## Schizosaccharomyces pombe ppe1, Serine/threonine-protein phosphatase ppe1

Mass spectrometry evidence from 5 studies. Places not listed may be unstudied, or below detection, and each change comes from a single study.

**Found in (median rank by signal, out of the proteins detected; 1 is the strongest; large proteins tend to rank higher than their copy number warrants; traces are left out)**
- cultured cells; no. 900 of 2400 (3 studies, 550 to 1200)

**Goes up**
- phosphate-free medium for 8 h vs before starvation — Schizosaccharomyces pombe whole-cell lysates — 1.3×
- phosphate-free medium for 12 h vs before starvation — Schizosaccharomyces pombe whole-cell lysates — 1.4×
- phosphate-free medium for 24 h vs before starvation — Schizosaccharomyces pombe whole-cell lysates — 1.4×
- phosphate starvation for 12 h vs phosphate-replete medium — culture medium of Schizosaccharomyces pombe cells grown in defined synthetic medium for 12 h — 4.9× (n=3)